Plasmodium falciparum PF3D7_0509900 Uncharacterized protein

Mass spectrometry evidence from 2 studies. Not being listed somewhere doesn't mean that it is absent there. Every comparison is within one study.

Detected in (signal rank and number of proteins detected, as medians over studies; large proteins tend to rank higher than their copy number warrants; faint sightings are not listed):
• cultured cells — #2400 of 3600 (1 study)

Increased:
• GID1 knockout vs wild type — Plasmodium falciparum parasites in cultured human red blood cells, whole cell lysate — 1.5× (n=5)
• DPL deletion vs wild type, day 9 — Plasmodium falciparum IGP2 gametocytes in cultured human red blood cells — 1.8× (n=4)